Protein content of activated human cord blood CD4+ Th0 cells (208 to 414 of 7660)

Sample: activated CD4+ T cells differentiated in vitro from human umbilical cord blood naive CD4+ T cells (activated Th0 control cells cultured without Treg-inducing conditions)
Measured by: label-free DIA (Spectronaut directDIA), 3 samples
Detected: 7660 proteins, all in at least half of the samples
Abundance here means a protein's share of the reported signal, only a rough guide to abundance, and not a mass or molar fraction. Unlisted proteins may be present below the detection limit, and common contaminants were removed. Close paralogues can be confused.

208. LRPPRC Leucine-rich PPR motif-containing protein, mitochondrial	0.061%
209. NDUFS3 NADH dehydrogenase [ubiquinone] iron-sulfur protein 3, mitochondrial	0.06%
210. HM13 Signal peptide peptidase	0.06%
211. RPS19 Small ribosomal subunit protein eS19	0.06%
212. RDX Radixin	0.06%
213. SLC1A5 Neutral amino acid transporter B(0)	0.06%
214. ATP5MG ATP synthase F(0) complex subunit g, mitochondrial	0.06%
215. XRCC6 X-ray repair cross-complementing protein 6	0.059%
216. THRAP3 Thyroid hormone receptor-associated protein 3	0.059%
217. NOLC1 Nucleolar and coiled-body phosphoprotein 1	0.059%
218. RPL19 Large ribosomal subunit protein eL19	0.059%
219. SMARCA5 SWI/SNF-related matrix-associated actin-dependent regulator of chromatin subfamily A member 5	0.059%
220. SDHB Succinate dehydrogenase [ubiquinone] iron-sulfur subunit, mitochondrial	0.059%
221. NUP210 Nuclear pore membrane glycoprotein 210	0.059%
222. AIFM1 Apoptosis-inducing factor 1, mitochondrial	0.058%
223. RPL24 Large ribosomal subunit protein eL24	0.058%
224. RAB11A Ras-related protein Rab-11A	0.058%
225. PDHA1 Pyruvate dehydrogenase E1 component subunit alpha, somatic form, mitochondrial	0.058%
226. RPS8 Small ribosomal subunit protein eS8	0.058%
227. HNRNPDL Heterogeneous nuclear ribonucleoprotein D-like	0.057%
228. H1-1 Histone H1.1	0.057%
229. RPL23A Large ribosomal subunit protein uL23	0.057%
230. MCM3 DNA replication licensing factor MCM3	0.057%
231. PDIA6 Protein disulfide-isomerase A6	0.057%
232. U2AF1 Splicing factor U2AF 35 kDa subunit	0.056%
233. RPL15 Large ribosomal subunit protein eL15	0.056%
234. ESYT1 Extended synaptotagmin-1	0.055%
235. ATP5ME ATP synthase F(0) complex subunit e, mitochondrial	0.055%
236. TAP1 Antigen peptide transporter 1	0.055%
237. SSBP1 Single-stranded DNA-binding protein, mitochondrial	0.055%
238. SNRPA1 U2 small nuclear ribonucleoprotein A'	0.055%
239. RPS2 Small ribosomal subunit protein uS5	0.055%
240. UQCRC2 Cytochrome b-c1 complex subunit 2, mitochondrial	0.055%
241. HADHB Trifunctional enzyme subunit beta, mitochondrial	0.055%
242. SLC25A4 ADP/ATP translocase 1	0.055%
243. SLC25A11 Mitochondrial 2-oxoglutarate/malate carrier protein	0.055%
244. HNRNPAB Heterogeneous nuclear ribonucleoprotein A/B	0.054%
245. MCM6 DNA replication licensing factor MCM6	0.054%
246. SRSF9 Serine/arginine-rich splicing factor 9	0.053%
247. PABPC1 Polyadenylate-binding protein 1	0.053%
248. TOMM20 Mitochondrial import receptor subunit TOM20 homolog	0.053%
249. COX6C Cytochrome c oxidase subunit 6C	0.053%
250. MCM5 DNA replication licensing factor MCM5	0.053%
251. VCP Transitional endoplasmic reticulum ATPase	0.053%
252. VAPA Vesicle-associated membrane protein-associated protein A	0.053%
253. RPL27A Large ribosomal subunit protein uL15	0.053%
254. FDFT1 Squalene synthase	0.052%
255. TAP2 Antigen peptide transporter 2	0.052%
256. SPCS3 Signal peptidase complex subunit 3	0.052%
257. DDX18 ATP-dependent RNA helicase DDX18	0.052%
258. LMAN1 Protein ERGIC-53	0.051%
259. SNRNP200 U5 small nuclear ribonucleoprotein 200 kDa helicase	0.051%
260. SLC3A2 Amino acid transporter heavy chain SLC3A2	0.051%
261. LCP1 Plastin-2	0.051%
262. RPL23 Large ribosomal subunit protein uL14	0.05%
263. RPS11 Small ribosomal subunit protein uS17	0.05%
264. MCM2 DNA replication licensing factor MCM2	0.049%
265. SSR4 Translocon-associated protein subunit delta	0.049%
266. DHX15 ATP-dependent RNA helicase DHX15	0.049%
267. PRPF19 Pre-mRNA-processing factor 19	0.048%
268. TOMM22 Mitochondrial import receptor subunit TOM22 homolog	0.048%
269. EMD Emerin	0.048%
270. LDHB L-lactate dehydrogenase B chain	0.048%
271. SRP9 Signal recognition particle 9 kDa protein	0.047%
272. PRKDC DNA-dependent protein kinase catalytic subunit	0.047%
273. RBM8A RNA-binding protein 8A	0.047%
274. ERP29 Endoplasmic reticulum resident protein 29	0.047%
275. DKC1 H/ACA ribonucleoprotein complex subunit DKC1	0.047%
276. CFL1 Cofilin-1	0.047%
277. EMG1 Ribosomal RNA small subunit methyltransferase NEP1	0.047%
278. NUMA1 Nuclear mitotic apparatus protein 1	0.047%
279. ATP2A2 Sarcoplasmic/endoplasmic reticulum calcium ATPase 2	0.047%
280. IFI16 Gamma-interferon-inducible protein 16	0.046%
281. PLEC Plectin	0.046%
282. ADAR Double-stranded RNA-specific adenosine deaminase	0.046%
283. H3-7 Histone H3-7	0.046%
284. SEC22B Vesicle-trafficking protein SEC22b	0.046%
285. RAB8B Ras-related protein Rab-8B	0.045%
286. ALDOA Fructose-bisphosphate aldolase A	0.045%
287. HNRNPA0 Heterogeneous nuclear ribonucleoprotein A0	0.045%
288. NDUFV2 NADH dehydrogenase [ubiquinone] flavoprotein 2, mitochondrial	0.044%
289. RPL11 Large ribosomal subunit protein uL5	0.044%
290. RPS3A Small ribosomal subunit protein eS1	0.044%
291. PNN Pinin	0.044%
292. XRCC5 X-ray repair cross-complementing protein 5	0.044%
293. TARDBP TAR DNA-binding protein 43	0.044%
294. MTCH2 Mitochondrial carrier homolog 2	0.044%
295. HADHA Trifunctional enzyme subunit alpha, mitochondrial	0.044%
296. DHCR24 Delta(24)-sterol reductase	0.044%
297. HSD17B10 3-hydroxyacyl-CoA dehydrogenase type-2	0.044%
298. NUP93 Nuclear pore complex protein Nup93	0.044%
299. RPL8 Large ribosomal subunit protein uL2	0.043%
300. ECH1 Delta(3,5)-Delta(2,4)-dienoyl-CoA isomerase, mitochondrial	0.043%
301. RPL28 Large ribosomal subunit protein eL28	0.043%
302. NDUFA9 NADH dehydrogenase [ubiquinone] 1 alpha subcomplex subunit 9, mitochondrial	0.043%
303. PRDX1 Peroxiredoxin-1	0.043%
304. RPL3 Large ribosomal subunit protein uL3	0.043%
305. HDAC1 Histone deacetylase 1	0.043%
306. DECR1 2,4-dienoyl-CoA reductase [(3E)-enoyl-CoA-producing], mitochondrial	0.043%
307. CYB5B Cytochrome b5 type B	0.042%
308. SLIRP SRA stem-loop-interacting RNA-binding protein, mitochondrial	0.041%
309. IDH3A Isocitrate dehydrogenase [NAD] subunit alpha, mitochondrial	0.041%
310. TIMM50 Mitochondrial import inner membrane translocase subunit TIM50	0.041%
311. TRA2B Transformer-2 protein homolog beta	0.041%
312. SF3B6 Splicing factor 3B subunit 6	0.041%
313. DAZAP1 DAZ-associated protein 1	0.041%
314. NDUFB10 NADH dehydrogenase [ubiquinone] 1 beta subcomplex subunit 10	0.04%
315. SND1 Staphylococcal nuclease domain-containing protein 1	0.04%
316. DDX47 Probable ATP-dependent RNA helicase DDX47	0.04%
317. CYC1 Cytochrome c1, heme protein, mitochondrial	0.04%
318. RBM3 RNA-binding protein 3	0.04%
319. TOP2B DNA topoisomerase 2-beta	0.04%
320. RPSA Small ribosomal subunit protein uS2	0.04%
321. GLUD1 Glutamate dehydrogenase 1, mitochondrial	0.04%
322. CHCHD3 MICOS complex subunit MIC19	0.039%
323. HSD17B4 Peroxisomal multifunctional enzyme type 2	0.039%
324. RPL35A Large ribosomal subunit protein eL33	0.039%
325. PABPN1 Polyadenylate-binding protein 2	0.039%
326. RPL18A Large ribosomal subunit protein eL20	0.039%
327. EBP 3-beta-hydroxysteroid-Delta(8),Delta(7)-isomerase	0.039%
328. YBX1 Y-box-binding protein 1	0.038%
329. WDR36 WD repeat-containing protein 36	0.038%
330. PDIA4 Protein disulfide-isomerase A4	0.038%
331. RBM39 RNA-binding protein 39	0.038%
332. ALDH18A1 Delta-1-pyrroline-5-carboxylate synthase	0.037%
333. MAGOHB Protein mago nashi homolog 2	0.037%
334. SMU1 WD40 repeat-containing protein SMU1	0.037%
335. CD3E T-cell surface glycoprotein CD3 epsilon chain	0.037%
336. KPNB1 Importin subunit beta-1	0.037%
337. RNPS1 RNA-binding protein with serine-rich domain 1	0.037%
338. GTPBP4 GTP-binding protein 4	0.037%
339. SAFB Scaffold attachment factor B1	0.036%
340. SCP2 Sterol carrier protein 2	0.036%
341. PSIP1 PC4 and SFRS1-interacting protein	0.036%
342. MTA2 Metastasis-associated protein MTA2	0.036%
343. LMAN2 Vesicular integral-membrane protein VIP36	0.036%
344. RHOG Rho-related GTP-binding protein RhoG	0.035%
345. ACIN1 Apoptotic chromatin condensation inducer in the nucleus	0.035%
346. ATP5PB ATP synthase peripheral stalk subunit b, mitochondrial	0.035%
347. RPL36 Large ribosomal subunit protein eL36	0.035%
348. EEF2 Elongation factor 2	0.035%
349. PCNA Proliferating cell nuclear antigen	0.035%
350. TBL3 Transducin beta-like protein 3	0.035%
351. GLS Glutaminase kidney isoform, mitochondrial	0.035%
352. BCLAF1 Bcl-2-associated transcription factor 1	0.034%
353. MSN Moesin	0.034%
354. CBX3 Chromobox protein homolog 3	0.034%
355. TRIM4 E3 ubiquitin-protein ligase TRIM4	0.034%
356. GAR1 H/ACA ribonucleoprotein complex subunit 1	0.034%
357. MT-CO2 Cytochrome c oxidase subunit 2	0.034%
358. GNAI2 Guanine nucleotide-binding protein G(i) subunit alpha-2	0.034%
359. RPN2 Dolichyl-diphosphooligosaccharide--protein glycosyltransferase subunit 2	0.034%
360. TF Serotransferrin	0.033%
361. RUVBL2 RuvB-like 2	0.033%
362. RHOA Transforming protein RhoA	0.033%
363. NAT10 RNA cytidine acetyltransferase	0.033%
364. PA2G4 Proliferation-associated protein 2G4	0.033%
365. PWP2 Periodic tryptophan protein 2 homolog	0.033%
366. MCM4 DNA replication licensing factor MCM4	0.033%
367. ME2 NAD-dependent malic enzyme, mitochondrial	0.033%
368. PGRMC1 Membrane-associated progesterone receptor component 1	0.033%
369. NDUFB11 NADH dehydrogenase [ubiquinone] 1 beta subcomplex subunit 11, mitochondrial	0.033%
370. RPS7 Small ribosomal subunit protein eS7	0.033%
371. HMOX2 Heme oxygenase 2	0.033%
372. PGRMC2 Membrane-associated progesterone receptor component 2	0.033%
373. DLST Dihydrolipoyllysine-residue succinyltransferase component of 2-oxoglutarate dehydrogenase complex, mitochondrial	0.033%
374. BAZ1B Tyrosine-protein kinase BAZ1B	0.033%
375. NME2 Nucleoside diphosphate kinase B	0.032%
376. TOR1AIP1 Torsin-1A-interacting protein 1	0.032%
377. IMP3 U3 small nucleolar ribonucleoprotein protein IMP3	0.032%
378. NDUFA4 Cytochrome c oxidase subunit NDUFA4	0.032%
379. SNRPF Small nuclear ribonucleoprotein F	0.032%
380. YWHAG 14-3-3 protein gamma	0.032%
381. CHD4 Chromodomain-helicase-DNA-binding protein 4	0.032%
382. HP1BP3 Heterochromatin protein 1-binding protein 3	0.032%
383. TMCO1 Calcium load-activated calcium channel	0.032%
384. EBNA1BP2 Probable rRNA-processing protein EBP2	0.032%
385. SF3A3 Splicing factor 3A subunit 3	0.032%
386. CD44 CD44 antigen	0.032%
387. BSG Basigin	0.032%
388. SDHA Succinate dehydrogenase [ubiquinone] flavoprotein subunit, mitochondrial	0.031%
389. TMED9 Transmembrane emp24 domain-containing protein 9	0.031%
390. ACO2 Aconitate hydratase, mitochondrial	0.031%
391. SF3A1 Splicing factor 3A subunit 1	0.031%
392. NNT NAD(P) transhydrogenase, mitochondrial	0.031%
393. GHITM Growth hormone-inducible transmembrane protein	0.031%
394. RAB2A Ras-related protein Rab-2A	0.031%
395. SRRM2 Serine/arginine repetitive matrix protein 2	0.031%
396. SSR1 Translocon-associated protein subunit alpha	0.031%
397. RAB5A Ras-related protein Rab-5A	0.031%
398. B2M Beta-2-microglobulin	0.031%
399. RPL30 Large ribosomal subunit protein eL30	0.031%
400. SPCS2 Signal peptidase complex subunit 2	0.031%
401. SON Protein SON	0.03%
402. NAPA Alpha-soluble NSF attachment protein	0.03%
403. BDH1 D-beta-hydroxybutyrate dehydrogenase, mitochondrial	0.03%
404. HNRNPUL1 Heterogeneous nuclear ribonucleoprotein U-like protein 1	0.03%
405. LONP1 Lon protease homolog, mitochondrial	0.03%
406. CYB5R3 NADH-cytochrome b5 reductase 3	0.03%
407. HSD17B12 Very-long-chain 3-oxoacyl-CoA reductase	0.03%
408. CDC5L Cell division cycle 5-like protein	0.03%
409. CLTC Clathrin heavy chain 1	0.03%
410. RPL29 Large ribosomal subunit protein eL29	0.03%
411. ACADM Medium-chain specific acyl-CoA dehydrogenase, mitochondrial	0.03%
412. RRP1B Ribosomal RNA processing protein 1 homolog B	0.03%
413. LCK Tyrosine-protein kinase Lck	0.03%
414. NOC2L Nucleolar complex protein 2 homolog	0.03%